## VIT_08s0007g08370 (Small ribosomal subunit protein uS5) in Vitis vinifera [A5BIQ8]

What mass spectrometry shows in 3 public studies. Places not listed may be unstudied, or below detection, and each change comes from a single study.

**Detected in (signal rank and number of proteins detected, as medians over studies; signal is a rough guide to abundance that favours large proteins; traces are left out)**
- leaf petiole (Vitis vinifera with Grapevine red blotch virus) | no. 150 of 4000 (1 study)
- leaf petiole | no. 220 of 3900 (1 study)
- berry skin (Vitis vinifera with Vitis berlandieri with Vitis riparia) | no. 140 of 1000 (1 study)
- berry skin | no. 140 of 1000 (1 study)
- berry skin (Vitis vinifera with Vitis labrusca) | no. 150 of 820 (1 study)
- berry mesocarp | no. 270 of 1400 (1 study)
- young leaf (Vitis vinifera with Grapevine red blotch virus) | no. 480 of 2400 (1 study)
- young leaf | no. 540 of 2400 (1 study)
- leaf (Vitis vinifera with Grapevine red blotch virus) | no. 680 of 3000 (1 study)
- leaf | no. 850 of 2900 (1 study)